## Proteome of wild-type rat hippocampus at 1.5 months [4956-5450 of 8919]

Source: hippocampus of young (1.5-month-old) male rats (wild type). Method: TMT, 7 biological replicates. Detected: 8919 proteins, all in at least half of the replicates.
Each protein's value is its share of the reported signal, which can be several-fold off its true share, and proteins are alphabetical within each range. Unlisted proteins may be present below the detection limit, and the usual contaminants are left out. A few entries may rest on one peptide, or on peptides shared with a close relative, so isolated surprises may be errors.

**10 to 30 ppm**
Aladin (Aaas); Alanine--tRNA ligase, mitochondrial (Aars2); Alpha-aminoadipic semialdehyde synthase, mitochondrial (Aass); ATP-binding cassette sub-family A member 7 (Abca7); ATP-binding cassette sub-family B member 6 (Abcb6); ATP-binding cassette subfamily G member 4 (Abcg4); Protein ABHD1 (Abhd1); Alpha/beta hydrolase domain-containing protein 17C (Abhd17c); Acad10; ATP-citrate synthase (Acly); Acot3; Actin-like protein 6A (Actl6a); Activin receptor type-1 (Acvr1); Adenosine deaminase, RNA-specific, B1 (Adarb1); AarF domain containing kinase 5 (Adck5); Adenylate cyclase type 6 (Adcy6); Kynurenine formamidase (Afmid); A-kinase anchor protein 13 (Akap13); A-kinase anchoring protein 17A (Akap17a); Akap8l; GDP-Man:Man(3)GlcNAc(2)-PP-Dol alpha-1,2-mannosyltransferase (Alg11); Ankhd1; Ankyrin repeat domain 40 (Ankrd40); Ankyrin repeat domain 44 (Ankrd44); Ankrd63; Anoctamin (Ano3); Ap1s2; AP-4 complex subunit epsilon (Ap4e1); Apolipoprotein C-I (Apoc1); Aqr.
Arf-GAP with Rho-GAP domain, ANK repeat and PH domain-containing protein 2 (Arap2); ADP-ribosylation factor 2 (Arf2); Rho GTPase-activating protein 33 (Arhgap33); Arsenite methyltransferase (As3mt); Activating signal cointegrator 1 complex subunit 2 (Ascc2); Ubiquitin-like protein ATG12 (Atg12); Sodium/potassium-transporting ATPase subunit alpha-4 (Atp1a4); Serine/threonine-protein kinase ATR (Atr); Ataxin-3 (Atxn3); Beta-1,3-glucosyltransferase (B3glct); BAG family molecular chaperone regulator 1 (Bag1); BRCA2 and CDKN1A interacting protein (Bccip); BCL11 transcription factor A (Bcl11a); Class E basic helix-loop-helix protein 22 (Bhlhe22); Ribosomal protein S6 kinase related (Bltp2); Bone morphogenetic protein receptor type-1A (Bmpr1a); Biorientation of chromosomes in cell division 1-like 1 (Bod1l1); BLOC-1-related complex subunit 6 (Borcs6); Borcs7; Bromodomain and PHD finger containing, 1 (Brpf1); Complement C1q subcomponent subunit A (C1qa); Adiponectin a (C1qb); Adiponectin j (C1ql3); Similar to human chromosome 9 open reading frame 78 (C3h9orf78); C4b-binding protein alpha chain (C4bpa); carbonic anhydrase (Ca14); calcium/calmodulin-dependent protein kinase (Camk2b); Capping protein regulator and myosin 1 linker 3 (Carmil3); Core-binding factor subunit beta (Cbfb); Cerebellin 4 precursor (Cbln4).
Vacuolar ATPase assembly protein VMA22 (Ccdc115); Coiled-coil domain containing 12 (Ccdc12); Coiled-coil domain-containing protein 32 (Ccdc32); CD180 molecule (Cd180); Cd99 protein (Cd99); Cadherin-6 (Cdh6); Cell death-inducing p53-target protein 1 (Cdip1); Cyclin-dependent kinase 11B (Cdk11b); Cyclin-dependent kinase 2-associated protein (Cdk2ap1); Choline/ethanolaminephosphotransferase 1 (Cept1); Cilia- and flagella-associated protein 298 (Cfap298); Craniofacial development protein 1 (Cfdp1); Cingulin-like 1 (Cgnl1); Chitinase-3-like protein 1 (Chi3l1); Muscarinic acetylcholine receptor (Chrm4); Probable cytosolic iron-sulfur protein assembly protein CIAO1 (Ciao1); CBY1 interacting BAR domain containing 1 (Cibar1); Protein capicua homolog (Cic); Claudin domain containing 1 (Cldnd1); Lipid scramblase CLPTM1L (Clptm1l); C-Maf-inducing protein (Cmip); Protein cornichon homolog 2 (Cnih2); CCR4-NOT transcription complex subunit 11 (Cnot11); Canopy 4 homolog (Zebrafish) (Cnpy4); Coa5; Cordon-bleu WH2 repeat protein-like 1 (Cobll1); Conserved oligomeric Golgi complex subunit 6 (Cog6); Cog8; Collagen type XVIII alpha 1 chain (Col18a1); Collagen type IV alpha 1 chain (Col4a1).
COMM domain-containing protein 1 (Commd1); Cytoplasmic polyadenylation element binding protein 4 (Cpeb4); Serine/threonine-protein phosphatase CPPED1 (Cpped1); Cleavage and polyadenylation specific factor 3 (Cpsf3); Ceramide-1-phosphate transfer protein (Cptp); Crooked neck-like protein 1 (Crnkl1); Crot; CUB and Sushi multiple domains 1 (Csmd1); Casein kinase I isoform gamma-1 (Csnk1g1); Di-N-acetylchitobiase (Ctbs); CST complex subunit CTC1 (Ctc1); Transcriptional repressor CTCF (Ctcf); RNA polymerase-associated protein CTR9 homolog (Ctr9); Cathepsin F (Ctsf); Neuferricin (Cyb5d2); cytochrome-b5 reductase (Cyb5r2); Disabled homolog 2 (Dab2); Death-associated protein 1 (Dap); Death-associated protein kinase 3 (Dapk3); DDB1- and CUL4-associated factor 11 (Dcaf11); DDB1 and CUL4 associated factor 8 (Dcaf8); RNA helicase (Ddx50); DENN domain containing 4A (Dennd4a); DENN domain containing 4C (Dennd4c); Pre-mRNA-splicing factor ATP-dependent RNA helicase DHX16 (Dhx16); DnaJ homolog subfamily C member 2 (Dnajc2); Protein DPCD (Dpcd); Dpy-19 like C-mannosyltransferase 3 (Dpy19l3); Dihydropyrimidine dehydrogenase [NADP(+)] (Dpyd); Dtd2.
Dystrobrevin beta (Dtnb); tRNA-dihydrouridine(47) synthase [NAD(P)(+)]-like (Dus3l); Dynein light chain Tctex-type 3 (Dynlt3); Double zinc ribbon and ankyrin repeat-containing protein 1 (Dzank1); EBNA1 binding protein 2 (Ebna1bp2); EF-hand domain family, member D1 (Efhd1); Receptor protein-tyrosine kinase (Egfr); Egl nine homolog 1 (Egln1); Etoposide-induced protein 2.4 homolog (Ei24); Elongator complex protein 5 (Elp5); Elongator complex protein 6 (Elp6); EMILIN-2 (Emilin2); Erythrocyte membrane protein band 4.1-like 3 (Epb41l3); Receptor protein-tyrosine kinase (Erbb3); Endoplasmic reticulum-Golgi intermediate compartment protein (Ergic2); Glutamate-rich 5 (Erich5); Exosome complex component 10 (Exosc10); FAS-associated death domain protein (Fadd); Acyl-CoA (8-3)-desaturase (Fads1); Family with sequence similarity 107, member B (Fam107b); Family with sequence similarity 117, member B (Fam117b); Fam151b; FAM20B, glycosaminoglycan xylosylkinase (Fam20b); Fam210b; FAT atypical cadherin 3 (Fat3); Fibulin-1 (Fbln1); F-box only protein 30 (Fbxo30); Fdx1; Ferredoxin-2, mitochondrial (Fdx2); Fgf13.
Fibroblast growth factor 2 (Fgf2); FGGY carbohydrate kinase domain-containing protein (Fggy); Fig4; Peptidyl-prolyl cis-trans isomerase FKBP1B (Fkbp1b); Leucine-rich repeat transmembrane protein FLRT3 (Flrt3); Forkhead box protein K1 (Foxk1); Gamma-aminobutyric acid receptor subunit delta (Gabrd); Large ribosomal subunit protein mL64 (Gadd45gip1); Polypeptide N-acetylgalactosaminyltransferase 1 (Galnt1); Gas2l1; Glutamyl-tRNA(Gln) amidotransferase subunit B, mitochondrial (Gatb); Guanylate binding protein family member 6 (Gbp6); Ganglioside-induced differentiation-associated-protein 2 (Gdap2); Glycerophosphodiester phosphodiesterase domain containing 2 (Gdpd2); GLI pathogenesis-related 2 (Glipr2); 1-acylglycerol-3-phosphate O-acyltransferase 6 (Lysophosphatidic acid acyltransferase, zeta) (Gpat4); GPN-loop GTPase (Gpn1); Protein GPR107 (Gpr107); Prosaposin receptor GPR37 (Gpr37); GRAM domain containing 4 (Gramd4); Growth factor receptor-bound protein 14 (Grb14); Glutamate receptor (Grik3); Glutamate metabotropic receptor 8 (Grm8); General transcription factor IIF subunit 1 (Gtf2f1); Potassium/sodium hyperpolarization-activated cyclic nucleotide-gated channel 3 (Hcn3); Heat shock 70 kDa protein 1-like (Hspa1l); Hyccin PI4KA lipid kinase complex subunit 1 (Hycc1); Intraflagellar transport 74 (Ift74); Insulin-like growth factor 1 receptor (Igf1r); Insulin-like growth factor binding protein 7 (Igfbp7).
Protein turtle homolog B (Igsf9b); Integrator complex subunit 3 (Ints3); Insulin receptor substrate 2 (Irs2); Integrin alpha-1 (Itga1); Inter-alpha-trypsin inhibitor heavy chain H1 (Itih1); Influenza virus NS1A binding protein (Ivns1abp); Protein IWS1 homolog (Iws1); KN motif and ankyrin repeat domain-containing protein 2 (Kank2); Kelch repeat and BTB domain containing 3 (Kbtbd3); Potassium voltage-gated channel subfamily A member 3 (Kcna3); Potassium voltage-gated channel subfamily A member 6 (Kcna6); Inward rectifier potassium channel 4 (Kcnj4); Kcnq5; Potassium channel tetramerization domain containing 17 (Kctd17); Potassium channel tetramerization domain containing 21 (Kctd21); Kdsr; Kirre like nephrin family adhesion molecule 3 (Kirrel3); Kelch-like protein 11 (Klhl11); Kallikrein related-peptidase 6 (Klk6); Kininogen-1 (Kng1); Krev interaction trapped protein 1 (Krit1); LanC-like protein 3 (Lancl3); LARGE xylosyl- and glucuronyltransferase 1 (Large1); La-related protein 7 (Larp7); Lbh; Galectin (Lgals3); LHFPL tetraspan subfamily member 2 protein (Lhfpl2); Protein lin-7 homolog B (Lin7b); Lipopolysaccharide-induced tumor necrosis factor-alpha factor homolog (Litaf); LLGL scribble cell polarity complex component 2 (Llgl2).
LOC100910838; LOC102553010; Leucine rich repeats and calponin homology domain containing 2 (Lrch2); Leucine rich repeats and calponin homology domain containing 3 (Lrch3); Leucine-rich repeat and fibronectin type-III domain-containing protein 4 (Lrfn4); Low-density lipoprotein receptor-related protein 4 (Lrp4); Leucine-rich repeat transmembrane neuronal protein 3 (Lrrtm3); U6 snRNA-associated Sm-like protein LSm1 (Lsm1); U6 snRNA-associated Sm-like protein LSm5 (Lsm5); Lsm8; Ly6e; Endoplasmic reticulum mannosyl-oligosaccharide 1,2-alpha-mannosidase (Man1b1); Similar to Adenosine deaminase CG11994-PA (Mapda); Target of rapamycin complex 2 subunit MAPKAP1 (Mapkap1); Muscleblind-like protein 2 (Mbnl2); Mini-chromosome maintenance complex-binding protein (Mcmbp); Mucolipin TRP cation channel 1 (Mcoln1); Methyltransferase like 27 (Mettl27); Microfibrillar-associated protein 3-like (Mfap3l); Mff; ER membrane protein complex subunit 5 (Mmgt1); MORN repeat-containing protein 4 (Morn4); Motile sperm domain-containing protein 1 (Mospd1); Monooxygenase, DBH-like 1 (Moxd1); Metallophosphoesterase MPPED2 (Mpped2); rRNA methyltransferase 2, mitochondrial (Mrm2); Large ribosomal subunit protein uL14m (Mrpl14); Large ribosomal subunit protein uL16m (Mrpl16); Large ribosomal subunit protein bL17m (Mrpl17); Mrpl20.
Mitochondrial ribosomal protein L27 (Mrpl27); Large ribosomal subunit protein mL43 (Mrpl43); Mrpl47; Large ribosomal subunit protein mL54 (Mrpl54); Mrps10; Mitochondrial ribosomal protein S18A (Mrps18a); Myocardin related transcription factor A (Mrtfa); Cytochrome c oxidase subunit 1 (Mt-co1); NADH-ubiquinone oxidoreductase chain 3 (Mt-nd3); Metastasis associated 1 family, member 3 (Mta3); Myotubularin related protein 10 (Mtmr10); Mitochondrial ubiquitin ligase activator of NFKB 1 (Mul1); Matrix remodeling associated 7 (Mxra7); Myosin binding protein C2 (Mybpc2); Mycbp; Myosin Vb (Myo5b); Myosin VIIA (Myo7a); Mzt1; NEDD4-binding protein 1 (N4bp1); asparagine--tRNA ligase (Nars2); Nat14; Nuclear receptor coactivator (Ncoa2); Nectin2; non-specific serine/threonine protein kinase (Nek4); Nuclear factor 1 (Nfix); NIF3-like protein 1 (Nif3l1); Nol9; Neural proliferation, differentiation and control, 1 (Npdc1); Pro-neuropeptide Y (Npy); Acyl-coenzyme A diphosphatase NUDT19 (Nudt19).
Nucleoporin Nup37 (Nup37); Nuclear RNA export factor 1 (Nxf1); Prolyl 3-hydroxylase OGFOD1 (Ogfod1); Opioid growth factor receptor-like protein 1 (Ogfrl1); ubiquitinyl hydrolase 1 (Otud4); ubiquitinyl hydrolase 1 (Otud7a); Protein associated with LIN7 2, MAGUK p55 family member (Pals2); 3'-phosphoadenosine 5'-phosphosulfate synthase 2 (Papss2); Par-6 family cell polarity regulator beta (Pard6b); Poly [ADP-ribose] polymerase (Parp14); Protocadherin-8 (Pcdh8); Retinal rod rhodopsin-sensitive cGMP 3',5'-cyclic phosphodiesterase subunit delta (Pde6d); Peptide deformylase (Pdf); PDZ and LIM domain protein 7 (Pdlim7); Paternally-expressed gene 3 protein (Peg3); Peroxisomal biogenesis factor 3 (Pex3); Phosphatase and actin regulator 4 (Phactr4); Phosphorylated adapter RNA export protein (Phax); PHD finger protein 3 (Phf3); Phosphorylase b kinase gamma catalytic chain, skeletal muscle/heart isoform (Phkg1); Agxt2l2 protein (Phykpl); Pianp; PIH1 domain-containing protein 1 (Pih1d1); Type 2 phosphatidylinositol 4,5-bisphosphate 4-phosphatase (Pip4p2); Serine/threonine-protein kinase N2 (Pkn2); Lysosomal phospholipase A and acyltransferase (Pla2g15); Pleckstrin homology domain-containing family M member 2 (Plekhm2); Multifunctional procollagen lysine hydroxylase and glycosyltransferase LH3 (Plod3); Polyisoprenoid diphosphate/phosphate phosphohydrolase PLPP6 (Plpp6); Phospholipid phosphatase-related protein type 1 (Plppr1).
Pleiotropic regulator 1 (Plrg1); Phospholipid transfer protein (Pltp); Polynucleotide kinase 3'-phosphatase (Pnkp); Protein O-glucosyltransferase 3 (Poglut3); Pogo transposable element with ZNF domain (Pogz); Phosphopantothenoylcysteine decarboxylase (Ppcdc); PPFIA binding protein 1 (Ppfibp1); Protein phosphatase 1 regulatory subunit 37 (Ppp1r37); Protein phosphatase 4, regulatory subunit 3B (Ppp4r3b); Inactive tyrosine-protein kinase PRAG1 (Prag1); PR domain zinc finger protein 1 (Prdm1); Prolargin (Prelp); Protein kinase C zeta type (Prkcz); Proline-rich protein 3 (Prr3); Proline-rich protein 7 (Prr7); Presenilin-1 (Psen1); Proteasome subunit beta type-8 (Psmb8); Ptk7; Tyrosine-protein phosphatase non-receptor type 12 (Ptpn12); Pumilio homolog 1 (Pum1); Pvr; R3H domain containing 1 (R3hdm1); Ras-related protein Rab-27A (Rab27a); Ras-related protein Rab-28 (Rab28); Retinoblastoma-binding protein 5 (Rbbp5); RB binding protein 6, ubiquitin ligase (Rbbp6); Ribosome binding factor A (Rbfa); Rbfox1; Ribokinase (Rbks); RNA-binding protein 5 (Rbm5).
ATP-dependent DNA helicase Q1 (Recql); RE1-silencing transcription factor (Rest); Fam134c protein (Retreg3); Rfk; Repulsive guidance molecule BMP co-receptor a (Rgma); Regulator of G-protein signaling 10 (Rgs10); Regulator of G-protein signaling 19 (Rgs19); Rhomboid domain containing 2 (Rhbdd2); Inactive rhomboid protein 1 (Rhbdf1); Ras homolog family member F, filopodia associated (Rhof); Ras and Rab interactor 2 (Rin2); Regulator of MON1-CCZ1 complex (Rmc1); Rmnd5a; Ribonuclease 4 (Rnase4); Ribonuclease T2 (Rnaset2); RING finger protein 150 (Rnf150); Rnf170; Ring finger protein 213 (Rnf213); RNA-binding protein with serine-rich domain 1 (Rnps1); Reactive oxygen species modulator 1 (Romo1); Large ribosomal subunit protein eL39 (Rpl39); Regulation of nuclear pre-mRNA domain containing 2 (Rprd2); Ring finger and SPRY domain containing 1 (Rspry1); Rtf1, Paf1/RNA polymerase II complex component, homolog (S. cerevisiae) (Rtf1); Protein S100-A10 (S100a10); Protein S100-A11 (S100a11); Sphingomyelin synthase-related protein 1 (Samd8); Lathosterol oxidase (Sc5d); Splicing factor, arginine/serine-rich 19 (Scaf1); Stearoyl-CoA desaturase 2 (Scd2).
Sodium channel regulatory subunit beta-4 (Scn4b); Syndecan (Sdc3); Sdhaf4; Succinate dehydrogenase cytochrome b560 subunit, mitochondrial (Sdhc); Protein transport protein Sec61 subunit alpha isoform 1 (Sec61a1); Selenoprotein S (Selenos); Sepsecs; Serine incorporator 5 (Serinc5); Serine (Or cysteine) peptidase inhibitor, clade F, member 1 (Serpinf1); Plasma protease C1 inhibitor (Serping1); Splicing factor 3B subunit 4 (Sf3b4); Splicing factor 3B subunit 5 (Sf3b5); Splicing factor 3B, subunit 6 (Sf3b6); Small G protein signaling modulator 3 (Sgsm3); SH3 domain-binding protein 1 (Sh3bp1); SH3 and PX domains 2B (Sh3pxd2b); Proline rich membrane protein (Shisa4); Serine hydroxymethyltransferase (Shmt1); Shpk; Suppressor of IKBKE 1 (Sike1); Nucleotide exchange factor SIL1 (Sil1); Solute carrier family 23 member 2 (Slc23a2); Equilibrative nucleoside transporter 2 (Slc29a2); Acetyl-coenzyme A transporter 1 (Slc33a1); Sodium-dependent neutral amino acid transporter B(0)AT2 (Slc6a15); Solute carrier family 7 member 10 (Slc7a10); Sodium/hydrogen exchanger 2 (Slc9a2); Slit homolog 3 protein (Slit3); SWI/SNF-related matrix-associated actin-dependent regulator of chromatin subfamily A containing DEAD/H box 1 (Smarcad1); Nonsense-mediated mRNA decay factor (Smg7).
U1 small nuclear ribonucleoprotein C (Snrpc); Snurportin-1 (Snupn); Sorting nexin-14 (Snx14); Snx9; Sosondowah ankyrin repeat domain family member A (Sowaha); Spermatogenesis-associated protein 2 (Spata2); Spermatogenesis associated 2-like (Spata2L); Spermatogenesis associated, serine-rich 2-like (Spats2l); Cytospin-A (Specc1l); SPRY domain containing 3 (Spryd3); Serine palmitoyltransferase 1 (Sptlc1); Splicing regulatory glutamine/lysine-rich protein 1 (Srek1); Signal recognition particle 19 kDa protein (Srp19); Calcium-responsive transcription coactivator (Ss18l1); RNA polymerase II subunit A C-terminal domain phosphatase SSU72 (Ssu72); ST8 alpha-N-acetyl-neuraminide alpha-2,8-sialyltransferase 3 (St8sia3); Steroidogenic acute regulatory protein, mitochondrial (Star); STARD3 N-terminal like (Stard3nl); CST complex subunit STN1 (Stn1); Spermatid perinuclear RNA-binding protein (Strbp); Syntaxin-17 (Stx17); Sulf2; Sad1 and UNC84 domain containing 2 (Sun2); SUZ RNA-binding domain-containing (Szrd1); SZT2 subunit of KICSTOR complex (Szt2); TGF-beta activated kinase 1 (MAP3K7) binding protein 3 (Tab3); Deoxyribonuclease TATDN1 (Tatdn1); Transcription factor 4 (Tcf4); Telomeric repeat-binding factor 2-interacting protein 1 (Terf2ip); THO complex subunit 6 homolog (Thoc6).
Thumpd3; Complex I assembly factor TIMMDC1, mitochondrial (Timmdc1); Metalloproteinase inhibitor 2 (Timp2); Tousled-like kinase 2 (Tlk2); Transmembrane protein 130 (Tmem130); Transmembrane protein 132E (Tmem132e); Transmembrane protein 151A (Tmem151a); Transmembrane protein 178A (Tmem178a); Transmembrane protein 186 (Tmem186); Transmembrane protein 230 (Tmem230); Transmembrane protein 41B (Tmem41b); Transmembrane protein 51 (Tmem51); Tumor necrosis factor alpha-induced protein 8 (Tnfaip8); Tomm6; Mitochondrial import receptor subunit TOM7 homolog (Tomm7); RING-type E3 ubiquitin transferase (Toporsl); Tumor protein p53-inducible protein 11 (Tp53i11); Thiopurine S-methyltransferase (Tpmt); E3 ubiquitin/ISG15 ligase TRIM25 (Trim25); Tripartite motif-containing 33 (Trim33); Tripartite motif-containing 5 (Trim5); TSC22 domain family, member 2 (Tsc22d2); TSC22 domain family protein 4 (Tsc22d4); tRNA-splicing endonuclease subunit Sen34 (Tsen34); Tetraspanin-13 (Tspan13); Tspyl4; Thiosulfate sulfurtransferase like domain containing 3 (Tstd3); Tetratricopeptide repeat protein 38 (Ttc38); Tetratricopeptide repeat domain 39A (Ttc39a); Tetratricopeptide repeat protein 39B (Ttc39b).
Polyglutamylase complex subunit TTLL1 (Ttll1); Protein tweety homolog (Ttyh2); Gamma-tubulin complex component (Tubgcp4); Thioredoxin-like protein (Txnl4a); Ubiquitin-conjugating enzyme E2A (Ube2a); Ubiquitin-conjugating enzyme E2 D1 (Ube2d1); Ubiquitin-conjugating enzyme E2D 2 (Ube2d3); Ubiquitin-conjugating enzyme E2G 2 (Ube2g2); Ube2j1; E3 ubiquitin-protein ligase UBR5 (Ubr5); Uridine-cytidine kinase (Uck1); Serine/threonine-protein kinase ULK4 (Ulk4); Protein unc-119 homolog A (Unc119); Unk zinc finger (Unk); Uprt; Uroporphyrinogen III synthase (Uros); Upstream transcription factor family member 3 (Usf3); Ubiquitin carboxyl-terminal hydrolase 30 (Usp30); UDP-glucuronic acid decarboxylase 1 (Uxs1); Vesicle-associated membrane protein 3 (Vamp3); Vps37a; Vitronectin (Vtn); von Willebrand factor A domain-containing protein 5A (Vwa5al1); von Willebrand factor (Vwf); WASH complex subunit 3 (Washc3); WD repeat domain phosphoinositide-interacting protein 1 (Wipi1); Protein wntless homolog (Wls); Serine/threonine-protein kinase WNK3 (Wnk3); ATPase WRNIP1 (Wrnip1); Pre-mRNA-splicing regulator WTAP (Wtap).
WW and C2 domain containing 1 (Wwc1); WW and C2 domain containing 2 (Wwc2); Xrcc4; Xylulose kinase (Xylb); Y box binding protein 3 (Ybx3); Yeats4; Protein YIF1B (Yif1b); Ubiquitin thioesterase OTU1 (Yod1); Palmitoyltransferase ZDHHC17 (Zdhhc17); Zinc finger protein 706 (Zfp706); Zfr protein (Zfr); Abscission/NoCut checkpoint regulator (Zfyve19); Protrudin (Zfyve27); Zmat2; Zinc finger, MIZ-type containing 2 (Zmiz2).